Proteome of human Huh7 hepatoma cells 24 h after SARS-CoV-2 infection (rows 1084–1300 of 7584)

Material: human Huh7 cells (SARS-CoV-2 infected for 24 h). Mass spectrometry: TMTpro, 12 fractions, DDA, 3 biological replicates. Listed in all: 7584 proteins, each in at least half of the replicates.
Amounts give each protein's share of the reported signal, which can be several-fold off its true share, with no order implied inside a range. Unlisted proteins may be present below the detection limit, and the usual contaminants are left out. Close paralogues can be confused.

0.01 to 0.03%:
gene_name	protein
AASS	Alpha-aminoadipic semialdehyde synthase, mitochondrial
ACAA1	3-ketoacyl-CoA thiolase, peroxisomal
ACOT7	Cytosolic acyl coenzyme A thioester hydrolase
ADRM1	Proteasomal ubiquitin receptor ADRM1
AFDN	Afadin
AGK	Acylglycerol kinase, mitochondrial
AGT	Angiotensinogen
ALG5	Dolichyl-phosphate beta-glucosyltransferase
ANP32B	Acidic leucine-rich nuclear phosphoprotein 32 family member B
ARL8B	ADP-ribosylation factor-like protein 8B
ASL	Argininosuccinate lyase
ASNS	Asparagine synthetase [glutamine-hydrolyzing]
ATP5F1D	ATP synthase F(1) complex subunit delta, mitochondrial
ATP5F1E	ATP synthase F(1) complex subunit epsilon, mitochondrial
ATP5MG	ATP synthase F(0) complex subunit g, mitochondrial
ATP6V1B2	V-type proton ATPase subunit B, brain isoform
ATP6V1E1	V-type proton ATPase subunit E 1
BMS1	Ribosome biogenesis protein BMS1 homolog
BOP1	Ribosome biogenesis protein BOP1
BPNT1	3'(2'),5'-bisphosphate nucleotidase 1
BTF3	Transcription factor BTF3
BYSL	Bystin
CA2	Carbonic anhydrase 2
CCAR1	Cell division cycle and apoptosis regulator protein 1
CDC37	Hsp90 co-chaperone Cdc37
CHORDC1	Cysteine and histidine-rich domain-containing protein 1
CHP1	Calcineurin B homologous protein 1
CLGN	Calmegin
CLINT1	Clathrin interactor 1
CLPB	Mitochondrial disaggregase
CMPK1	UMP-CMP kinase
CNN2	Calponin-2
CPSF1	Cleavage and polyadenylation specificity factor subunit 1
CRNKL1	Crooked neck-like protein 1
CTR9	RNA polymerase-associated protein CTR9 homolog
CTSA	Lysosomal protective protein
CUL3	Cullin-3
CUL4B	Cullin-4B
CYB5B	Cytochrome b5 type B
DAP3	Small ribosomal subunit protein mS29
DCTN1	Dynactin subunit 1
DCTN2	Dynactin subunit 2
DDX10	Probable ATP-dependent RNA helicase DDX10
DDX24	ATP-dependent RNA helicase DDX24
DDX42	ATP-dependent RNA helicase DDX42
DDX6	Probable ATP-dependent RNA helicase DDX6
DIDO1	Death-inducer obliterator 1
DNAJB11	DnaJ homolog subfamily B member 11
DNAJC7	DnaJ homolog subfamily C member 7
DNAJC8	DnaJ homolog subfamily C member 8
DOCK7	Dedicator of cytokinesis protein 7
ECI2	Enoyl-CoA delta isomerase 2
EEF1E1	Eukaryotic translation elongation factor 1 epsilon-1
EIF2B1	Translation initiation factor eIF2B subunit alpha
EIF4E	Eukaryotic translation initiation factor 4E
EIF4H	Eukaryotic translation initiation factor 4H
ENAH	Protein enabled homolog
ERAP1	Endoplasmic reticulum aminopeptidase 1
ERO1A	ERO1-like protein alpha
FABP5	Fatty acid-binding protein 5
FAM136A	Protein FAM136A
FAM162A	Protein FAM162A
FLII	Protein flightless-1 homolog
FNDC3A	Fibronectin type-III domain-containing protein 3A
FSCN1	Fascin
G6PD	Glucose-6-phosphate 1-dehydrogenase
GATAD2A	Transcriptional repressor p66-alpha
GATM	Glycine amidinotransferase, mitochondrial
GLS	Glutaminase kidney isoform, mitochondrial
GNAS	Guanine nucleotide-binding protein G(s) subunit alpha isoforms XLas
GOLGA2	Golgin subfamily A member 2
H1-0	Histone H1.0
HDAC1	Histone deacetylase 1
HECTD1	E3 ubiquitin-protein ligase HECTD1
HGD	Homogentisate 1,2-dioxygenase
HMGCL	Hydroxymethylglutaryl-CoA lyase, mitochondrial
HNRNPF	Heterogeneous nuclear ribonucleoprotein F
IDH3B	Isocitrate dehydrogenase [NAD] subunit beta, mitochondrial
IGF2BP2	Insulin-like growth factor 2 mRNA-binding protein 2
IK	Protein Red
KDM1A	Lysine-specific histone demethylase 1A
LARS2	Leucine--tRNA ligase, mitochondrial
LRP1	Prolow-density lipoprotein receptor-related protein 1
LRRC40	Leucine-rich repeat-containing protein 40
LRRC47	Leucine-rich repeat-containing protein 47
MAIP1	m-AAA protease-interacting protein 1, mitochondrial
ME2	NAD-dependent malic enzyme, mitochondrial
MOGS	Mannosyl-oligosaccharide glucosidase
MRPL15	Large ribosomal subunit protein uL15m
MRPL3	Large ribosomal subunit protein uL3m
MRPL37	Large ribosomal subunit protein mL37
MRPL44	Large ribosomal subunit protein mL44
MRPL48	Large ribosomal subunit protein mL48
MRPS22	Small ribosomal subunit protein mS22
NAA50	N-alpha-acetyltransferase 50
NAMPT	Nicotinamide phosphoribosyltransferase
NARS1	Asparagine--tRNA ligase, cytoplasmic
NCAPG	Condensin complex subunit 3
NCKAP1	Nck-associated protein 1
NDUFA6	NADH dehydrogenase [ubiquinone] 1 alpha subcomplex subunit 6
NDUFA9	NADH dehydrogenase [ubiquinone] 1 alpha subcomplex subunit 9, mitochondrial
NDUFAF2	NADH dehydrogenase [ubiquinone] 1 alpha subcomplex assembly factor 2
NIP7	60S ribosome subunit biogenesis protein NIP7 homolog
NOL11	Nucleolar protein 11
NOP14	Nucleolar protein 14
NRDC	Nardilysin
NSUN2	RNA cytosine C(5)-methyltransferase NSUN2
NUBPL	Iron-sulfur cluster transfer protein NUBPL
NUCKS1	Nuclear ubiquitous casein and cyclin-dependent kinase substrate 1
NUP107	Nuclear pore complex protein Nup107
NUP188	Nucleoporin NUP188
NUP62	Nuclear pore glycoprotein p62
NUP85	Nuclear pore complex protein Nup85
PACSIN2	Protein kinase C and casein kinase substrate in neurons protein 2
PAFAH1B1	Platelet-activating factor acetylhydrolase IB subunit beta
PAK1IP1	p21-activated protein kinase-interacting protein 1
PAM16	Mitochondrial import inner membrane translocase subunit TIM16
PBRM1	Protein polybromo-1
PCBP2	Poly(rC)-binding protein 2
PDHX	Pyruvate dehydrogenase protein X component, mitochondrial
PFKM	ATP-dependent 6-phosphofructokinase, muscle type
PGRMC2	Membrane-associated progesterone receptor component 2
PHIP	PH-interacting protein
PIGT	GPI-anchor transamidase component PIGT
PLIN3	Perilipin-3
PLRG1	Pleiotropic regulator 1
PON2	Serum paraoxonase/arylesterase 2
PPHLN1	Periphilin-1
PPIL1	Peptidyl-prolyl cis-trans isomerase-like 1
PPP5C	Serine/threonine-protein phosphatase 5
PSMB3	Proteasome subunit beta type-3
PSMD8	26S proteasome non-ATPase regulatory subunit 8
PSME3	Proteasome activator complex subunit 3
PTPRF	Receptor-type tyrosine-protein phosphatase F
PWP2	Periodic tryptophan protein 2 homolog
PYGB	Glycogen phosphorylase, brain form
QDPR	Dihydropteridine reductase
RAB18	Ras-related protein Rab-18
RAB1A	Ras-related protein Rab-1A
RAB21	Ras-related protein Rab-21
RBBP4	Histone-binding protein RBBP4
RBM15	RNA-binding protein 15
RCN1	Reticulocalbin-1
RCN2	Reticulocalbin-2
RECQL	ATP-dependent DNA helicase Q1
REEP5	Receptor expression-enhancing protein 5
REXO4	RNA exonuclease 4
RFC3	Replication factor C subunit 3
RNPEP	Aminopeptidase B
RO60	RNA-binding protein RO60
RPAP3	RNA polymerase II-associated protein 3
RPF2	Ribosome production factor 2 homolog
RPL29	Large ribosomal subunit protein eL29
RPL38	Large ribosomal subunit protein eL38
RPLP1	Large ribosomal subunit protein P1
RPS23	Small ribosomal subunit protein uS12
RPS26	Small ribosomal subunit protein eS26
RPS27A	Ubiquitin-ribosomal protein eS31 fusion protein
RRM2	Ribonucleoside-diphosphate reductase subunit M2
S100A10	Protein S100-A10
S100A13	Protein S100-A13
SAMM50	Sorting and assembly machinery component 50 homolog
SCD	Stearoyl-CoA desaturase
SEC23A	Protein transport protein Sec23A
SEH1L	Nucleoporin SEH1
SF1	Splicing factor 1
SIN3A	Paired amphipathic helix protein Sin3a
SLC25A10	Mitochondrial dicarboxylate carrier
SMARCC2	SWI/SNF complex subunit SMARCC2
SNAP23	Synaptosomal-associated protein 23
SNRPB	Small nuclear ribonucleoprotein-associated proteins B and B'
SNRPF	Small nuclear ribonucleoprotein F
SNX2	Sorting nexin-2
SOAT1	Sterol O-acyltransferase 1
SOD2	Superoxide dismutase [Mn], mitochondrial
SPTLC1	Serine palmitoyltransferase 1
SRP9	Signal recognition particle 9 kDa protein
ST6GAL1	Beta-galactoside alpha-2,6-sialyltransferase 1
STAG2	Cohesin subunit SA-2
STAT1	Signal transducer and activator of transcription 1-alpha/beta
SUGT1	Protein SGT1 homolog
SUMO1	Small ubiquitin-related modifier 1
SYMPK	Symplekin
TARDBP	TAR DNA-binding protein 43
TBL3	Transducin beta-like protein 3
TIMM44	Mitochondrial import inner membrane translocase subunit TIM44
TIMM50	Mitochondrial import inner membrane translocase subunit TIM50
TM9SF2	Transmembrane 9 superfamily member 2
TMOD3	Tropomodulin-3
TMX1	Thioredoxin-related transmembrane protein 1
TNPO1	Transportin-1
TRIP12	E3 ubiquitin-protein ligase TRIP12
TRRAP	Transformation/transcription domain-associated protein
TST	Thiosulfate sulfurtransferase
TUBB4B	Tubulin beta-4B chain
TXNDC12	Thioredoxin domain-containing protein 12
TXNRD1	Thioredoxin reductase 1, cytoplasmic
UBE2I	SUMO-conjugating enzyme UBC9
UBE2M	NEDD8-conjugating enzyme Ubc12
UBE2N	Ubiquitin-conjugating enzyme E2 N
UBXN4	UBX domain-containing protein 4
USP9X	Ubiquitin carboxyl-terminal hydrolase 9X
UTP14A	U3 small nucleolar RNA-associated protein 14 homolog A
UTP15	U3 small nucleolar RNA-associated protein 15 homolog
UTP6	U3 small nucleolar RNA-associated protein 6 homolog
VBP1	Prefoldin subunit 3
VRK1	Serine/threonine-protein kinase VRK1
WBP11	WW domain-binding protein 11
WDR3	WD repeat-containing protein 3
WDR33	pre-mRNA 3' end processing protein WDR33
WDR75	WD repeat-containing protein 75
XPO7	Exportin-7
YWHAH	14-3-3 protein eta
ZC3H14	Zinc finger CCCH domain-containing protein 14
ZC3H15	Zinc finger CCCH domain-containing protein 15
ZC3H18	Zinc finger CCCH domain-containing protein 18
ZYX	Zyxin